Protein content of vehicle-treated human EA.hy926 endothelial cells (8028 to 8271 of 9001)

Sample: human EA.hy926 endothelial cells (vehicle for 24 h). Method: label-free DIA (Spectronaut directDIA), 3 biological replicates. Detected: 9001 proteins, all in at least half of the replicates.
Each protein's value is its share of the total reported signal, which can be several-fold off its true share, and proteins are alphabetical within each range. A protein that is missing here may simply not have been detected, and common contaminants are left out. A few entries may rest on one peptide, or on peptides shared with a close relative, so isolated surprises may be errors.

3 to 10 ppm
- ABHD5 – 1-acylglycerol-3-phosphate O-acyltransferase ABHD5
- ADCY9 – Adenylate cyclase type 9
- ARL15 – ADP-ribosylation factor-like protein 15
- ATG4C – Cysteine protease ATG4C
- ATP23 – Mitochondrial inner membrane protease ATP23 homolog
- B4DYD2 – DNA topoisomerase I
- BLTP1 – Bridge-like lipid transfer protein family member 1
- C10orf12 – C10orf12 protein
- CCDC68 – Coiled-coil domain-containing protein 68
- cICK0721Q.2 – Large ribosomal subunit protein uL11
- DHRS3 – Short-chain dehydrogenase/reductase 3
- DMTN – Dematin
- DMXL2 – DmX-like protein 2
- DNA2 – DNA replication ATP-dependent helicase/nuclease DNA2
- E5KP25 – Adenine DNA glycosylase
- FAM110A – Protein FAM110A
- FERMT3 – Fermitin family homolog 3
- HDAC5 – Histone deacetylase 5
- ITGA10 – Integrin alpha-10
- KBTBD8 – Kelch repeat and BTB domain-containing protein 8
- MAP3K2 – Mitogen-activated protein kinase kinase kinase 2
- MARCHF7 – E3 ubiquitin-protein ligase MARCHF7
- MFHAS1 – Malignant fibrous histiocytoma-amplified sequence 1
- MN1 – Transcriptional activator MN1
- MOCOS – Molybdenum cofactor sulfurase
- MSL2 – E3 ubiquitin-protein ligase MSL2
- MTIF3 – Translation initiation factor IF-3, mitochondrial
- NFIL3 – Nuclear factor interleukin-3-regulated protein
- NRIP3 – Nuclear receptor-interacting protein 3
- PET100 – Protein PET100 homolog, mitochondrial
- PTS – 6-pyruvoyl tetrahydrobiopterin synthase
- RASA4B/RASA4 – Ras GTPase-activating protein 4B
- RNASEL – 2-5A-dependent ribonuclease
- RYBP – RING1 and YY1-binding protein
- SAP30 – Histone deacetylase complex subunit SAP30
- SLC27A2 – Long-chain fatty acid transport protein 2
- TMCO3 – Transmembrane and coiled-coil domain-containing protein 3
- TPST1 – Protein-tyrosine sulfotransferase 1
- TRAF3IP1 – TRAF3-interacting protein 1
- TRIB3 – Tribbles homolog 3
- TRMT13 – tRNA:m(4)X modification enzyme TRM13 homolog
- UBE2F – NEDD8-conjugating enzyme UBE2F
- USP45 – Ubiquitin carboxyl-terminal hydrolase 45
- USP6NL – USP6 N-terminal-like protein
- ZNF639 – Zinc finger protein 639
- ZNF654 – Zinc finger protein 654
- ZSCAN4 – Zinc finger and SCAN domain-containing protein 4

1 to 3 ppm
- ABHD17C – Alpha/beta hydrolase domain-containing protein 17C
- ACYP2 – Acylphosphatase-2
- ADIPOR1 – Adiponectin receptor protein 1
- AEBP2 – Zinc finger protein AEBP2
- AFG1L – AFG1-like ATPase
- AGMO – Alkylglycerol monooxygenase
- ANGEL1 – Protein angel homolog 1
- ANKRD13D – Ankyrin repeat domain-containing protein 13D
- AP1S2 – AP-1 complex subunit sigma-2
- ARHGAP32 – Rho GTPase-activating protein 32
- ARMCX1 – Armadillo repeat-containing X-linked protein 1
- ATL1 – Atlastin-1
- B2M – Beta-2-microglobulin
- B4DH07 – Presequence protease, mitochondrial
- B4DS14 – Kinesin light chain
- B7Z390 – cDNA FLJ53336, highly similar to ADAM 15
- BCL11A – BCL11 transcription factor A
- C6orf89 – Bombesin receptor-activated protein C6orf89
- C9orf72 – Guanine nucleotide exchange factor C9orf72
- CAMKK1 – Calcium/calmodulin-dependent protein kinase kinase 1
- CASTOR2/CASTOR1 – Cytosolic arginine sensor for mTORC1 subunit 2
- CBX1 – Chromobox protein homolog 1
- CCDC14 – Coiled-coil domain-containing protein 14
- CD47 – CD47 molecule
- CDC42EP3 – Cdc42 effector protein 3
- CENPP – Centromere protein P
- CEP126 – Centrosomal protein of 126 kDa
- CEP152 – Centrosomal protein of 152 kDa
- CEP164 – Centrosomal protein of 164 kDa
- CFAP418 – Cilia- and flagella-associated protein 418
- CHRNA5 – Neuronal acetylcholine receptor subunit alpha-5
- CIAO2B – Cytosolic iron-sulfur assembly component 2B
- CLUAP1 – Clusterin associated protein 1
- CNNM2 – Metal transporter CNNM2
- COL10A1 – Collagen alpha-1(X) chain
- COP1 – E3 ubiquitin-protein ligase COP1
- COPZ2 – Coatomer subunit zeta-2
- COQ4 – Ubiquinone biosynthesis protein COQ4 homolog, mitochondrial
- CSPP1 – Centrosome and spindle pole associated protein 1
- CYP1A1 – Cytochrome P450 1A1
- DCLK2 – Serine/threonine-protein kinase DCLK2
- DGKQ – Diacylglycerol kinase theta
- DOK1 – Docking protein 1
- DPY19L3 – Protein C-mannosyl-transferase DPY19L3
- E2F1 – Transcription factor E2F1
- E2F6 – Transcription factor E2F6
- EOLA1/EOLA2 – Protein EOLA1
- ETFBKMT – Electron transfer flavoprotein beta subunit lysine methyltransferase
- ETS1 – Protein C-ets-1
- EVL – Ena/VASP-like protein
- EXTL3 – Exostosin-like 3
- FAM124B – Protein FAM124B
- FAM161A – Protein FAM161A
- FAM171A2 – Protein FAM171A2
- FBXL17 – F-box/LRR-repeat protein 17
- FBXL4 – F-box/LRR-repeat protein 4
- FBXO46 – F-box only protein 46
- FCSK – L-fucose kinase
- FRS2 – Fibroblast growth factor receptor substrate 2
- FZD4 – Frizzled-4
- GLCCI1 – Glucocorticoid-induced transcript 1 protein
- GLOD4 – Glyoxalase domain containing 4
- GPR161 – G-protein coupled receptor 161
- GPSM3 – G-protein-signaling modulator 3
- GTF3C6 – General transcription factor 3C polypeptide 6
- HDAC4 – Histone deacetylase 4
- HMGN1 – Non-histone chromosomal protein HMG-14
- HMGXB3 – HMG domain-containing protein 3
- HTRA1 – Serine protease HTRA1
- IL10RB – Interleukin-10 receptor subunit beta
- IL1RAP – Interleukin-1 receptor accessory protein
- IL4R – Interleukin-4 receptor subunit alpha
- IPP – Actin-binding protein IPP
- IQCE – IQ domain-containing protein E
- ITGA9 – Integrin alpha-9
- ITGAX – Integrin alpha-X
- JMJD4 – 2-oxoglutarate and iron-dependent oxygenase JMJD4
- KATNA1 – Katanin p60 ATPase-containing subunit A1
- KCTD15 – BTB/POZ domain-containing protein KCTD15
- KDM4B – Lysine-specific demethylase 4B
- KLHL20 – Kelch-like protein 20
- KLHL8 – Kelch-like protein 8
- LIPT1 – Lipoyl amidotransferase LIPT1, mitochondrial
- LMBRD2 – G-protein coupled receptor-associated protein LMBRD2
- LNX2 – Ligand of Numb protein X 2
- LRCH4 – Leucine-rich repeat and calponin homology domain-containing protein 4
- LRRC45 – Leucine-rich repeat-containing protein 45
- LTBP3 – Latent-transforming growth factor beta-binding protein 3
- LYL1 – Protein lyl-1
- LYSET – Lysosomal enzyme trafficking factor
- MAGEA2 – Melanoma-associated antigen 2
- MAGEC2 – Melanoma-associated antigen C2
- MAP2K5 – Dual specificity mitogen-activated protein kinase kinase 5
- MAPRE3 – Microtubule-associated protein RP/EB family member 3
- MDM2 – MDM2 protein
- METTL6 – tRNA N(3)-cytidine methyltransferase METTL6
- MFSD14B – Hippocampus abundant transcript-like protein 1
- MIER2 – Mesoderm induction early response protein 2
- MPND – MPN domain-containing protein
- MPP4 – MAGUK p55 subfamily member 4
- MTSS2 – Protein MTSS 2
- NBEAL1 – Neurobeachin-like protein 1
- NCOA1 – Nuclear receptor coactivator 1
- NDUFS6 – NADH dehydrogenase [ubiquinone] iron-sulfur protein 6, mitochondrial
- NEIL3 – Endonuclease 8-like 3
- NLK – Serine/threonine-protein kinase NLK
- NOCT – Nocturnin
- NPDC1 – Neural proliferation differentiation and control protein 1
- NTAQ1 – Protein N-terminal glutamine amidohydrolase
- O75441 – Latent transforming growth factor-beta binding protein 4
- OBI1 – ORC ubiquitin ligase 1
- OPHN1 – Oligophrenin-1
- OSMR – Oncostatin-M-specific receptor subunit beta
- PACS2 – Phosphofurin acidic cluster sorting protein 2
- PAN3 – PAN2-PAN3 deadenylation complex subunit PAN3
- PDE4D – 3',5'-cyclic-AMP phosphodiesterase 4D
- PDGFA – Platelet-derived growth factor subunit A
- PECR – Peroxisomal trans-2-enoyl-CoA reductase
- PEX12 – Peroxisome assembly protein 12
- PHLPP1 – PH domain leucine-rich repeat-containing protein phosphatase 1
- PITPNM2 – Membrane-associated phosphatidylinositol transfer protein 2
- POLI – DNA polymerase iota
- PPL – Periplakin
- PPP1R11 – E3 ubiquitin-protein ligase PPP1R11
- PRELID1 – PRELI domain-containing protein 1, mitochondrial
- PRKD3 – Serine/threonine-protein kinase D3
- PYROXD2 – Pyridine nucleotide-disulfide oxidoreductase domain-containing protein 2
- Q59FK4 – Tyrosine-protein kinase
- Q86UW0 – Ovarian epithelial carcinoma-related protein
- RAD54L2 – Helicase ARIP4
- RANGRF – Ran guanine nucleotide release factor
- REST – RE1-silencing transcription factor
- RFLNB – Refilin-B
- RGPD1/RGPD2 – RANBP2-like and GRIP domain-containing protein 1
- RIT1 – GTP-binding protein Rit1
- RITA1 – RBPJ-interacting and tubulin-associated protein 1
- RNF6 – E3 ubiquitin-protein ligase RNF6
- RPGRIP1L – Protein fantom
- RTTN – Rotatin
- SEC61A2 – Protein transport protein Sec61 subunit alpha isoform 2
- SH2D4A – SH2 domain-containing protein 4A
- SH3RF3 – E3 ubiquitin-protein ligase SH3RF3
- SINHCAF – SIN3-HDAC complex-associated factor
- SLC25A35 – Solute carrier family 25 member 35
- SLC34A2 – Sodium-dependent phosphate transport protein 2B
- SLC43A2 – Large neutral amino acids transporter small subunit 4
- SLITRK6 – SLIT and NTRK-like protein 6
- SMIM26 – Small integral membrane protein 26
- SPRTN – DNA-dependent metalloprotease SPRTN
- SRR – Serine racemase
- SRRD – SRR1-like protein
- SSX2IP – Afadin- and alpha-actinin-binding protein
- ST6GAL1 – Beta-galactoside alpha-2,6-sialyltransferase 1
- SZT2 – KICSTOR complex protein SZT2
- TBC1D19 – TBC1 domain family member 19
- TBC1D25 – TBC1 domain family member 25
- TBC1D7 – TBC1 domain family member 7
- TBPL1 – TATA box-binding protein-like 1
- TCEAL8 – Transcription elongation factor A protein-like 8
- TDRKH – Tudor and KH domain-containing protein
- TEAD1 – Transcriptional enhancer factor TEF-1
- TGFBR3 – Transforming growth factor beta receptor type 3
- TMEM120A – Transmembrane protein 120A
- TMEM260 – Protein O-mannosyl-transferase TMEM260
- TMEM44 – Transmembrane protein 44
- TMEM53 – Transmembrane protein 53
- TMEM63B – Mechanosensitive cation channel TMEM63B
- TMOD2 – Tropomodulin-2
- TNFAIP3 – Tumor necrosis factor alpha-induced protein 3
- TRIM68 – E3 ubiquitin-protein ligase TRIM68
- TRPC1 – Short transient receptor potential channel 1
- TUBGCP6 – Gamma-tubulin complex component 6
- UBN2 – Ubinuclein-2
- UHMK1 – Serine/threonine-protein kinase Kist
- UNC119 – Protein unc-119 homolog A
- USHBP1 – Harmonin-binding protein USHBP1
- VWF – von Willebrand factor
- WDFY2 – WD repeat and FYVE domain-containing protein 2
- WDR45B – WD repeat domain phosphoinositide-interacting protein 3
- ZDHHC18 – Palmitoyltransferase ZDHHC18
- ZDHHC23 – Palmitoyltransferase ZDHHC23
- ZFP36L2 – mRNA decay activator protein ZFP36L2
- ZMYND19 – Zinc finger MYND domain-containing protein 19
- ZNF101 – Zinc finger protein 101
- ZNF12 – Zinc finger protein 12
- ZNF16 – Zinc finger protein 16
- ZNF195 – Zinc finger protein 195
- ZNF2 – Zinc finger protein 2
- ZNF35 – Zinc finger protein 35
- ZNF518B – Zinc finger protein 518B
- ZNF581 – Zinc finger protein 581
- ZNF608 – Zinc finger protein 608
- ZNF623 – Zinc finger protein 623
- ZNF652 – Zinc finger protein 652
- ZNF672 – Zinc finger protein 672
- ZNF773 – Zinc finger protein 773
- ZSWIM3 – Zinc finger SWIM domain-containing protein 3